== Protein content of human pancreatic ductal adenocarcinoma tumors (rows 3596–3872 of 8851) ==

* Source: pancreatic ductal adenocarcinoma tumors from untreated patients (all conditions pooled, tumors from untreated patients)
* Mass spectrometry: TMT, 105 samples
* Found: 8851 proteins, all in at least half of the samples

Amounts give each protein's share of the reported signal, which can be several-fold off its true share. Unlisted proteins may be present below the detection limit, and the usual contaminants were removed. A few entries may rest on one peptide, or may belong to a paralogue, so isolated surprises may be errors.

Rank	Gene	Protein name	Amount (ppm)	Found in
3596	ACOX3	Peroxisomal acyl-coenzyme A oxidase 3	39	105/105
3597	PRXL2B	Prostamide/prostaglandin F synthase	39	105/105
3598	PADI4	Protein-arginine deiminase type-4	39	105/105
3599	SLC35B2	Adenosine 3'-phospho 5'-phosphosulfate transporter 1	39	105/105
3600	KDM3B	Lysine-specific demethylase 3B	39	105/105
3601	MRPL47	Large ribosomal subunit protein uL29m	39	105/105
3602	CSTF3	Cleavage stimulation factor subunit 3	39	105/105
3603	SMAD4	Mothers against decapentaplegic homolog 4	39	105/105
3604	PPP1R2	Protein phosphatase inhibitor 2	39	105/105
3605	GATAD2A	Transcriptional repressor p66-alpha	39	105/105
3606	TIA1	Cytotoxic granule associated RNA binding protein TIA1	39	105/105
3607	C7orf25	UPF0415 protein C7orf25	39	105/105
3608	SERPINB8	Serpin B8	39	105/105
3609	EXOSC6	Exosome complex component MTR3	39	105/105
3610	SURF4	Surfeit locus protein 4	39	105/105
3611	DYSF	Dysferlin	39	105/105
3612	ABLIM2	Actin-binding LIM protein 2	39	105/105
3613	QRICH1	Transcriptional regulator QRICH1	39	105/105
3614	RBM15	RNA-binding protein 15	39	105/105
3615	XPO5	Exportin-5	39	105/105
3616	TIGAR	Fructose-2,6-bisphosphatase TIGAR	39	105/105
3617	GTF2B	Transcription initiation factor IIB	39	105/105
3618	PREPL	Prolyl endopeptidase-like	39	105/105
3619	ATAD1	Outer mitochondrial transmembrane helix translocase	39	105/105
3620	PREX1	Phosphatidylinositol 3,4,5-trisphosphate-dependent Rac exchanger 1 protein	39	105/105
3621	RBM5	RNA-binding protein 5	39	105/105
3622	NARS2	Asparaginyl-tRNA synthetase	39	105/105
3623	BTD	Biotinidase	39	105/105
3624	NRBP1	Nuclear receptor-binding protein	39	105/105
3625	ME3	NADP-dependent malic enzyme, mitochondrial	39	105/105
3626	TOMM22	Mitochondrial import receptor subunit TOM22 homolog	39	105/105
3627	GATAD2B	Transcriptional repressor p66-beta	39	105/105
3628	POTEJ	POTE ankyrin domain family member J	39	105/105
3629	CD81	CD81 antigen	39	105/105
3630	SCO2	Protein SCO2 homolog, mitochondrial	39	105/105
3631	TPD52L1	Tumor protein D53	39	105/105
3632	UTP15	U3 small nucleolar RNA-associated protein 15 homolog	39	105/105
3633	IGLV2-8	Immunoglobulin lambda variable 2-8	39	105/105
3634	MRPL46	Large ribosomal subunit protein mL46	39	105/105
3635	SDAD1	Protein SDA1 homolog	39	105/105
3636	ATG16L1	Autophagy-related protein 16-1	39	105/105
3637	MTARC2	Mitochondrial amidoxime reducing component 2	38	105/105
3638	METTL13	eEF1A lysine and N-terminal methyltransferase	38	105/105
3639	ZPR1	Zinc finger protein ZPR1	38	105/105
3640	ADPRH	ADP-ribosylhydrolase ARH1	38	105/105
3641	DCK	Deoxycytidine kinase	38	105/105
3642	ARL6IP4	ADP-ribosylation factor-like protein 6-interacting protein 4	38	105/105
3643	CEMIP2	Cell surface hyaluronidase CEMIP2	38	105/105
3644	DEFA6	Defensin-6	38	105/105
3645	ASPSCR1	Tether containing UBX domain for GLUT4	38	105/105
3646	ANKRD35	Ankyrin repeat domain-containing protein 35	38	88/105
3647	PSTPIP2	Proline-serine-threonine phosphatase-interacting protein 2	38	105/105
3648	NOTCH3	Neurogenic locus notch homolog protein 3	38	105/105
3649	PTEN	Phosphatidylinositol 3,4,5-trisphosphate 3-phosphatase and dual-specificity protein phosphatase PTEN	38	105/105
3650	TRIM33	E3 ubiquitin-protein ligase TRIM33	38	105/105
3651	GABPA	GA-binding protein alpha chain	38	105/105
3652	INTS3	Integrator complex subunit 3	38	105/105
3653	ENSG00000206418		38	105/105
3654	POGLUT1	Protein O-glucosyltransferase 1	38	105/105
3655	AFTPH	Aftiphilin	38	105/105
3656	STAG2	Cohesin subunit SA-2	38	105/105
3657	ATG5	Autophagy protein 5	38	105/105
3658	MAIP1	m-AAA protease-interacting protein 1, mitochondrial	38	105/105
3659	GPC4	Glypican-4	38	105/105
3660	CISD3	CDGSH iron-sulfur domain-containing protein 3, mitochondrial	38	105/105
3661	NCAPH	Condensin complex subunit 2	38	105/105
3662	TENT5C	Terminal nucleotidyltransferase 5C	38	86/105
3663	HEXIM1	Protein HEXIM1	38	105/105
3664	SNX7	Sorting nexin-7	38	105/105
3665	LLGL2	LLGL scribble cell polarity complex component 2	38	105/105
3666	PRKAB1	5'-AMP-activated protein kinase subunit beta-1	38	105/105
3667	RIPK1	Receptor-interacting serine/threonine-protein kinase 1	38	105/105
3668	MTOR	Serine/threonine-protein kinase mTOR	38	105/105
3669	CLASP2	CLIP-associating protein 2	38	105/105
3670	TMT1B	Thiol S-methyltransferase TMT1B	38	105/105
3671	MINPP1	Multiple inositol polyphosphate phosphatase 1	38	105/105
3672	MLYCD	Malonyl-CoA decarboxylase, mitochondrial	38	105/105
3673	ZMYND8	MYND-type zinc finger-containing chromatin reader ZMYND8	38	105/105
3674	CPSF2	Cleavage and polyadenylation specificity factor subunit 2	38	105/105
3675	CDC42EP4	Cdc42 effector protein 4	38	105/105
3676	ANO6	Anoctamin-6	38	105/105
3677	DEF6	Differentially expressed in FDCP 6 homolog	38	105/105
3678	GNMT	Glycine N-methyltransferase	38	105/105
3679	SEMA4B	Semaphorin-4B	38	105/105
3680	NPC1	NPC intracellular cholesterol transporter 1	38	105/105
3681	AFG2B	ATPase family gene 2 protein homolog B	38	105/105
3682	XYLT1	Xylosyltransferase 1	38	100/105
3683	NUB1	NEDD8 ultimate buster 1	38	105/105
3684	EPS8L3	Epidermal growth factor receptor kinase substrate 8-like protein 3	38	105/105
3685	ARHGAP35	Rho GTPase-activating protein 35	38	105/105
3686	PLEKHA2	Pleckstrin homology domain-containing family A member 2	38	105/105
3687	YTHDF1	YTH domain-containing family protein 1	38	105/105
3688	GHDC	GH3 domain-containing protein	37	105/105
3689	FAM162A	Protein FAM162A	37	105/105
3690	TBC1D13	TBC1 domain family member 13	37	105/105
3691	IQGAP3	Ras GTPase-activating-like protein IQGAP3	37	105/105
3692	TTC38	Tetratricopeptide repeat protein 38	37	105/105
3693	PCTP	Phosphatidylcholine transfer protein	37	105/105
3694	STK3	Serine/threonine-protein kinase 3	37	105/105
3695	PLSCR1	Phospholipid scramblase 1	37	105/105
3696	FHIP2A	FHF complex subunit HOOK interacting protein 2A	37	105/105
3697	AP1M2	AP-1 complex subunit mu-2	37	105/105
3698	SYNRG	Synergin gamma	37	105/105
3699	DBR1	Lariat debranching enzyme	37	105/105
3700	SMARCA1	SWI/SNF-related matrix-associated actin-dependent regulator of chromatin subfamily A member 1	37	105/105
3701	BDH1	D-beta-hydroxybutyrate dehydrogenase, mitochondrial	37	105/105
3702	LNPK	Endoplasmic reticulum junction formation protein lunapark	37	105/105
3703	MTX3	Metaxin-3	37	105/105
3704	NELFE	Negative elongation factor E	37	105/105
3705	SNRPE	Small nuclear ribonucleoprotein E	37	102/105
3706	TRRAP	Transformation/transcription domain-associated protein	37	105/105
3707	IGFALS	Insulin-like growth factor-binding protein complex acid labile subunit	37	105/105
3708	CMPK2	UMP-CMP kinase 2, mitochondrial	37	105/105
3709	MRPS27	Small ribosomal subunit protein mS27	37	105/105
3710	CWF19L1	CWF19-like protein 1	37	105/105
3711	HABP4	Intracellular hyaluronan-binding protein 4	37	105/105
3712	VWA8	von Willebrand factor A domain-containing protein 8	37	105/105
3713	FAF1	FAS-associated factor 1	37	105/105
3714	EIF4EBP1	Eukaryotic translation initiation factor 4E-binding protein 1	37	105/105
3715	CPXM2	Inactive carboxypeptidase-like protein X2	37	105/105
3716	MBP	Myelin basic protein	37	105/105
3717	DDX50	ATP-dependent RNA helicase DDX50	37	105/105
3718	PPP1R1B	Protein phosphatase 1 regulatory subunit 1B	37	105/105
3719	TUBA1C	Tubulin alpha-1C chain	37	105/105
3720	C1QTNF5	Complement C1q tumor necrosis factor-related protein 5	37	105/105
3721	CCDC47	PAT complex subunit CCDC47	37	105/105
3722	NGLY1	Peptide-N(4)-(N-acetyl-beta-glucosaminyl)asparagine amidase	37	105/105
3723	RNASE6	Ribonuclease K6	37	105/105
3724	HDAC6	Protein deacetylase HDAC6	37	105/105
3725	APOL3	Apolipoprotein L3	37	105/105
3726	KIF1C	Kinesin-like protein KIF1C	37	105/105
3727	QTRT1	Queuine tRNA-ribosyltransferase catalytic subunit 1	37	105/105
3728	LAMTOR1	Ragulator complex protein LAMTOR1	37	105/105
3729	WDR13	WD repeat-containing protein 13	37	105/105
3730	COL8A1	Collagen alpha-1(VIII) chain	37	105/105
3731	SPON2	Spondin-2	37	105/105
3732	SAMD9	Sterile alpha motif domain-containing protein 9	37	105/105
3733	TMEM97	Sigma intracellular receptor 2	37	105/105
3734	ZW10	Centromere/kinetochore protein zw10 homolog	37	105/105
3735	TBK1	Serine/threonine-protein kinase TBK1	37	105/105
3736	CUZD1	CUB and zona pellucida-like domain-containing protein 1	36	105/105
3737	RAB3D	Ras-related protein Rab-3D	36	105/105
3738	WDR26	WD repeat-containing protein 26	36	105/105
3739	TMX3	Protein disulfide-isomerase TMX3	36	105/105
3740	STXBP4	Syntaxin-binding protein 4	36	105/105
3741	EPB42	Protein 4.2	36	105/105
3742	COX7A2L	Cytochrome c oxidase subunit 7A2-like, mitochondrial	36	105/105
3743	SDSL	Serine dehydratase-like	36	105/105
3744	MEPCE	7SK snRNA methylphosphate capping enzyme	36	105/105
3745	COMMD4	COMM domain-containing protein 4	36	105/105
3746	XRCC4	DNA repair protein XRCC4	36	105/105
3747	TBC1D23	TBC1 domain family member 23	36	105/105
3748	RFC1	Replication factor C subunit 1	36	105/105
3749	ELP3	Elongator complex protein 3	36	105/105
3750	MIA2	Melanoma inhibitory activity protein 2	36	105/105
3751	AOC1	Diamine oxidase [copper-containing]	36	105/105
3752	ENSG00000211898		36	105/105
3753	CA9	Carbonic anhydrase 9	36	105/105
3754	IMPACT	Protein IMPACT	36	105/105
3755	SMC2	Structural maintenance of chromosomes protein 2	36	105/105
3756	UBE2O	(E3-independent) E2 ubiquitin-conjugating enzyme	36	105/105
3757	HDHD5	Haloacid dehalogenase-like hydrolase domain-containing 5	36	105/105
3758	ZNF326	DBIRD complex subunit ZNF326	36	105/105
3759	PROM1	Prominin-1	36	105/105
3760	CYB5B	Cytochrome b5 type B	36	105/105
3761	CNOT9	CCR4-NOT transcription complex subunit 9	36	105/105
3762	ARID1B	AT-rich interactive domain-containing protein 1B	36	105/105
3763	SNAPIN	SNARE-associated protein Snapin	36	105/105
3764	AKAP1	A-kinase anchor protein 1, mitochondrial	36	105/105
3765	C2CD5	C2 domain-containing protein 5	36	105/105
3766	MCM7	DNA replication licensing factor MCM7	36	105/105
3767	CFDP1	Craniofacial development protein 1	36	105/105
3768	ADAM17	Disintegrin and metalloproteinase domain-containing protein 17	36	105/105
3769	SCFD2	Sec1 family domain-containing protein 2	36	105/105
3770	USP24	Ubiquitin carboxyl-terminal hydrolase 24	36	105/105
3771	MLKL	Mixed lineage kinase domain-like protein	36	105/105
3772	SORL1	Sortilin-related receptor	36	105/105
3773	ECHDC2	Enoyl-CoA hydratase domain-containing protein 2, mitochondrial	36	88/105
3774	MINK1	Misshapen-like kinase 1	36	105/105
3775	SAP30	Histone deacetylase complex subunit SAP30	36	105/105
3776	MRPL1	Large ribosomal subunit protein uL1m	36	105/105
3777	SCAF8	SR-related and CTD-associated factor 8	36	105/105
3778	DDX19A	ATP-dependent RNA helicase DDX19A	36	105/105
3779	ANK2	Ankyrin-2	36	105/105
3780	MIOS	GATOR2 complex protein MIOS	36	105/105
3781	NIPBL	Nipped-B-like protein	36	105/105
3782	POLDIP2	Polymerase delta-interacting protein 2	36	105/105
3783	SELENOM	Selenoprotein M	36	105/105
3784	LGALS9	Galectin-9	36	105/105
3785	KCMF1	E3 ubiquitin-protein ligase KCMF1	36	105/105
3786	ENPP4	Bis(5'-adenosyl)-triphosphatase ENPP4	36	105/105
3787	AUH	Methylglutaconyl-CoA hydratase, mitochondrial	36	105/105
3788	PTPN9	Tyrosine-protein phosphatase non-receptor type 9	36	105/105
3789	RETN	Resistin	36	103/105
3790	AKT2	RAC-beta serine/threonine-protein kinase	36	105/105
3791	HOOK1	Protein Hook homolog 1	36	105/105
3792	HGH1	Protein HGH1 homolog	36	105/105
3793	PFDN4	Prefoldin subunit 4	36	105/105
3794	PHIP	PH-interacting protein	36	105/105
3795	PCBD2	Pterin-4-alpha-carbinolamine dehydratase 2	36	101/105
3796	DNAJB2	DnaJ homolog subfamily B member 2	36	105/105
3797	PANK4	4'-phosphopantetheine phosphatase	36	105/105
3798	SERPINA5	Plasma serine protease inhibitor	35	105/105
3799	LGALS8	Galectin-8	35	105/105
3800	ENSG00000134987		35	105/105
3801	KIF11	Kinesin-like protein KIF11	35	97/105
3802	MRPL15	Large ribosomal subunit protein uL15m	35	105/105
3803	MON2	Protein MON2 homolog	35	105/105
3804	KIT	Mast/stem cell growth factor receptor Kit	35	99/105
3805	PPP2R5D	Serine/threonine-protein phosphatase 2A 56 kDa regulatory subunit delta isoform	35	105/105
3806	GALNT11	Polypeptide N-acetylgalactosaminyltransferase 11	35	105/105
3807	TCF20	Transcription factor 20	35	105/105
3808	PARD3	Partitioning defective 3 homolog	35	105/105
3809	OARD1	ADP-ribose glycohydrolase OARD1	35	105/105
3810	ZFYVE19	Abscission/NoCut checkpoint regulator	35	105/105
3811	PLTP	Phospholipid transfer protein	35	105/105
3812	STK26	Serine/threonine-protein kinase 26	35	105/105
3813	ARHGEF17	Rho guanine nucleotide exchange factor 17	35	105/105
3814	ENSG00000167962		35	105/105
3815	CHTOP	Chromatin target of PRMT1 protein	35	105/105
3816	RNASEL	2-5A-dependent ribonuclease	35	105/105
3817	CRLF3	Cytokine receptor-like factor 3	35	105/105
3818	CYP27A1	Sterol 26-hydroxylase, mitochondrial	35	105/105
3819	ACSS1	Acetyl-coenzyme A synthetase 2-like, mitochondrial	35	105/105
3820	KPNA3	Importin subunit alpha-4	35	105/105
3821	TRAPPC2L	Trafficking protein particle complex subunit 2-like protein	35	105/105
3822	GRWD1	Glutamate-rich WD repeat-containing protein 1	35	105/105
3823	IGHV3-72	Immunoglobulin heavy variable 3-72	35	105/105
3824	DCAF1	DDB1- and CUL4-associated factor 1	35	105/105
3825	TNS2	Tensin-2	35	105/105
3826	ATP2B1	Plasma membrane calcium-transporting ATPase 1	35	105/105
3827	GNE	Bifunctional UDP-N-acetylglucosamine 2-epimerase/N-acetylmannosamine kinase	35	105/105
3828	DNMBP	Dynamin-binding protein	35	105/105
3829	DOCK11	Dedicator of cytokinesis protein 11	35	105/105
3830	DHCR24	Delta(24)-sterol reductase	35	105/105
3831	EOGT	EGF domain-specific O-linked N-acetylglucosamine transferase	35	105/105
3832	TARBP1	tRNA (guanosine(18)-2'-O)-methyltransferase TARBP1	35	104/105
3833	RABGGTB	Geranylgeranyl transferase type-2 subunit beta	35	105/105
3834	ASAP1	Arf-GAP with SH3 domain, ANK repeat and PH domain-containing protein 1	35	105/105
3835	SRPX	Sushi repeat-containing protein SRPX	35	105/105
3836	LYAR	Cell growth-regulating nucleolar protein	35	105/105
3837	GPX8	Probable glutathione peroxidase 8	35	105/105
3838	YIPF3	Protein YIPF3	35	105/105
3839	MTHFD1L	Monofunctional C1-tetrahydrofolate synthase, mitochondrial	35	105/105
3840	SPAST	Spastin	35	105/105
3841	RBM6	RNA-binding protein 6	35	105/105
3842	TTC39B	Tetratricopeptide repeat protein 39B	35	105/105
3843	GCC1	GRIP and coiled-coil domain-containing protein 1	35	105/105
3844	SORT1	Sortilin	35	105/105
3845	DCAF8	DDB1- and CUL4-associated factor 8	35	105/105
3846	RELCH	RAB11-binding protein RELCH	35	105/105
3847	AVL9	Late secretory pathway protein AVL9 homolog	35	105/105
3848	PFKFB2	6-phosphofructo-2-kinase/fructose-2,6-bisphosphatase 2	35	105/105
3849	NIPSNAP3A	Protein NipSnap homolog 3A	35	105/105
3850	CLUH	Clustered mitochondria protein homolog	35	105/105
3851	TUBGCP2	Gamma-tubulin complex component 2	35	105/105
3852	HCCS	Holocytochrome c-type synthase	35	105/105
3853	LRRFIP2	Leucine-rich repeat flightless-interacting protein 2	35	105/105
3854	TUBB1	Tubulin beta-1 chain	34	105/105
3855	AFG2A	ATPase family gene 2 protein homolog A	34	105/105
3856	ANKMY2	Ankyrin repeat and MYND domain-containing protein 2	34	105/105
3857	CD276	CD276 antigen	34	105/105
3858	TLNRD1	Talin rod domain-containing protein 1	34	93/105
3859	KDSR	3-ketodihydrosphingosine reductase	34	105/105
3860	KLK1	Kallikrein-1	34	105/105
3861	HSF1	Heat shock factor protein 1	34	105/105
3862	STK38	Serine/threonine-protein kinase 38	34	105/105
3863	EXOSC7	Exosome complex component RRP42	34	105/105
3864	DPF2	Zinc finger protein ubi-d4	34	105/105
3865	CYB5R2	NADH-cytochrome b5 reductase 2	34	105/105
3866	PQBP1	Polyglutamine-binding protein 1	34	105/105
3867	HAPLN3	Hyaluronan and proteoglycan link protein 3	34	105/105
3868	TRA2A	Transformer-2 protein homolog alpha	34	105/105
3869	MYL6B	Myosin light chain 6B	34	105/105
3870	C8orf82	UPF0598 protein C8orf82	34	105/105
3871	OSBPL2	Oxysterol-binding protein-related protein 2	34	105/105
3872	VAMP7	Vesicle-associated membrane protein 7	34	105/105